Title: Mus musculus Ptprm (Receptor-type tyrosine-protein phosphatase mu)

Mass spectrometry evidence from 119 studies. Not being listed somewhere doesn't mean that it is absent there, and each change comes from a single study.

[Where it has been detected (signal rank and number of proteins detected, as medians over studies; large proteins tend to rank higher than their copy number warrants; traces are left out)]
* blood plasma; #460 of 1400 (3 studies, 380 to 550)
* bronchoalveolar lavage fluid; #590 of 1900 (2 studies, 450 to 740)
* splenic red pulp macrophages; #1300 of 6400 (1 study)
* primary neurons; #1800 of 9200 (1 study)
* heart left ventricle; #1400 of 4700 (2 studies, 1300 to 1500)
* forebrain; #1900 of 7600 (1 study)
* glomeruli; #2200 of 9700 (1 study)
* cerebrospinal fluid; #1000 of 1900 (3 studies, 830 to 1100)
* glomerular endothelial cells; #1600 of 4000 (1 study)
* podocytes; #2100 of 7400 (1 study)
* cardiomyocytes; #2100 of 5800 (2 studies, 1900 to 2200)
* kidney glomerulus; #2600 of 8800 (1 study)
* liver endothelial cells; #1900 of 4100 (1 study)
* lung; #2300 of 5800 (17 studies, middle half 1700 to 2400)
* bEnd.3 cells; #2300 of 5300 (2 studies, 2200 to 2300)
* gonadal white adipocytes; #2700 of 7600 (1 study)
* brain endothelial cells; #2000 of 4300 (5 studies, 1500 to 2400)
* cerebral microvessels; #1500 of 2300 (1 study)
* Purkinje cells; #1700 of 2600 (1 study)
* adipose tissue; #2800 of 6500 (1 study)
* right atrium; #2700 of 5500 (2 studies, 1900 to 3400)
* left atrium; #2600 of 5300 (2 studies, 2100 to 3200)
* blood myeloid cells; #2900 of 6000 (1 study)
* subcutaneous white adipose tissue; #3100 of 7100 (2 studies, 3000 to 3200)
* heart; #2600 of 4800 (13 studies, middle half 2100 to 2900)
* glomerulus; #3000 of 6200 (4 studies, 2600 to 4000)
* gonadal adipose tissue; #3000 of 6400 (1 study)
* MIN6 cells; #3500 of 8300 (1 study)
* subcutaneous adipose tissue; #3600 of 8700 (1 study)
* liver sinusoidal endothelial cells; #3100 of 6500 (1 study)
* aorta; #2700 of 4600 (2 studies, 2100 to 3300)
* cerebellum; #3300 of 6600 (5 studies, 2800 to 3600)
* right ventricle; #2900 of 4900 (3 studies, 1900 to 3300)
* mesangial cells; #2400 of 3500 (1 study)
* brown adipose tissue; #3300 of 6000 (4 studies, 1900 to 3600)
* visceral adipose tissue; #4000 of 8700 (1 study)
* left ventricle; #3000 of 4900 (4 studies, 1800 to 3300)
* embryonic fibroblasts; #4200 of 8200 (5 studies, 3000 to 5500)
* thoracic aorta; #4200 of 7900 (1 study)
* spleen; #4400 of 8600 (3 studies, 3600 to 5000)
* thalamus; #4500 of 8800 (1 study)
* testis; #4800 of 9600 (2 studies, 3600 to 5900)
* mini-oocytes; #3800 of 6000 (1 study)
* brain; #4300 of 7600 (9 studies, middle half 4100 to 4700)
* fibroblasts; #4500 of 7900 (1 study)
* cerebral cortex; #4400 of 7100 (2 studies, 4300 to 4600)
* hippocampus; #4400 of 7100 (4 studies, 4200 to 5800)
* kidney; #4800 of 8200 (3 studies, 4700 to 5400)
* kidney tubules; #4300 of 6600 (1 study)
* skeletal muscle; #4600 of 7500 (2 studies, 4400 to 4800)
* pancreatic islets; #4900 of 8500 (2 studies, 4800 to 5100)
* cortex; #4400 of 6700 (1 study)
* jejunum; #4800 of 7600 (2 studies, 3000 to 6500)
* striatum; #4800 of 7700 (2 studies, 4600 to 5000)
* sciatic nerve; #4600 of 7000 (3 studies, 3800 to 4900)
* embryo head; #4900 of 7400 (1 study)
* large intestine; #5000 of 7300 (1 study)
* liver; #5700 of 8600 (3 studies, 5200 to 6100)
* cortical neurons; #6000 of 8600 (1 study)
* colon; #6100 of 8800 (1 study)

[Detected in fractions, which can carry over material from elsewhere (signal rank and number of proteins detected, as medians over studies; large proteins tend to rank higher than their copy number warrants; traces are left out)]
* B16-F1 cells, extracellular vesicles; #340 of 1500 (1 study)
* dermal microvascular endothelial cells, extracellular vesicles; #510 of 3300 (1 study)
* B16-F1R2 cells, extracellular vesicles; #370 of 1500 (1 study)
* brain endothelial cells, extracellular vesicles; #690 of 4900 (1 study)
* B16-F10 cells, extracellular vesicles; #400 of 1500 (1 study)

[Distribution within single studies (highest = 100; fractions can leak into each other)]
* glomerular endothelial cells 100, mesangial cells 34
* cerebellum 100, cerebral cortex 59, hippocampus 49
* kidney 100, brain 70, liver 53
* heart 100, lung 98, subcutaneous white adipose tissue 60, gonadal adipose tissue 59, down to bone marrow 24
* fractions of 4T1 cells: blebbisomes 100, small extracellular vesicles 6

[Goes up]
* trametinib plus nintedanib (3 days) vs untreated — secreted proteins in concentrated culture supernatant of mouse 9091 pancreatic cancer cells — 1.8-fold (n=3)
* trametinib plus nintedanib (7 days) vs untreated — secreted proteins in concentrated culture supernatant of mouse 9091 pancreatic cancer cells — 2.4-fold (n=3)
* CYLD-deficient vs wild-type, day 3 of reprogramming — mouse embryonic fibroblasts and early iPSC colonies during reprogramming with Yamanaka factors — 1.6-fold (n=3)
* high-fat diet-induced obesity vs chow-fed control — inguinal white adipose tissue of adult male C57BL/6J mice — 1.7-fold (n=5)

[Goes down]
* LPS (48 h) vs unchallenged, wild type mice — bronchoalveolar lavage fluid of mice — 4-fold
* LPS (48 h) vs unchallenged, mannose receptor knockout mice — bronchoalveolar lavage fluid of mice — 4.8-fold
* day 3 vs day 0 of reprogramming, wild-type — mouse embryonic fibroblasts and early iPSC colonies during reprogramming with Yamanaka factors — 2.6-fold (n=3)
* day 3 vs day 0 of reprogramming, CYLD-deficient — mouse embryonic fibroblasts and early iPSC colonies during reprogramming with Yamanaka factors — 1.9-fold (n=3)
* medium from Atg7 knockout adipocytes vs medium from wild type adipocytes, both on high-fat diet — medium conditioned for 24 h by gonadal white adipose tissue adipocytes from high-fat-diet-fed mice — 3.2-fold (n=4)
* bleomycin vs saline, in Vcan heterozygous mice — lung tissue of mice — 1.8-fold (n=3)

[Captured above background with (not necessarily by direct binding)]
* astrocyte TurboID endfoot pull-down vs tdTomato control pull-down, both PBS-injected — streptavidin pull-downs of biotinylated proteins from isolated cortical blood vessels of adult mice with astrocyte-specific AAV expression — quantified only in TurboID PBS (n=3)
* astrocyte TurboID endfoot pull-down vs tdTomato control pull-down, both LPS-injected — streptavidin pull-downs of biotinylated proteins from isolated cortical blood vessels of adult mice with astrocyte-specific AAV expression — quantified only in TurboID LPS (n=3)
* FZD4-BioID pull-down vs GFP-BioID pull-down — streptavidin pull-downs of V5-FZD4-BioID from mouse bEnd.3 brain endothelial cells vs streptavidin pull-downs of GFP-BioID from mouse bEnd.3 brain endothelial cells — 20-fold (n=2)
* light irradiation (100 mA) vs no light — biotin-labeled proteins enriched from mouse cerebellum after in vivo photo-proximity labeling with GRID2 nanobody Nb381-DBF and labeling reagent 3 (Hyd-PEG4-dBt) — 3.5-fold (n=2)
* light irradiation (50 mA) vs no light — biotin-labeled proteins enriched from mouse cerebellum after in vivo photo-proximity labeling with GRID2 nanobody Nb381-DBF and labeling reagent 3 (Hyd-PEG4-dBt) — 2.5-fold (n=2)

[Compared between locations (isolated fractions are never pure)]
* isolated brain endothelial cells vs full brain tissue — Mus musculus — 17-fold higher (n=4)
* cerebellum vs frontal cortex — Mus musculus — 1.8-fold higher (n=8)
* kidney vs brain — Mus musculus — 1.4-fold higher (n=2)
* liver vs brain — Mus musculus — 1.3-fold lower (n=2)
* lung vs liver, ZT10 — Mus musculus nuclear extract — quantified only in Lung ZT10 (n=3)
* mesangial cells vs endothelial cells — Mus musculus — 2.9-fold lower (n=5)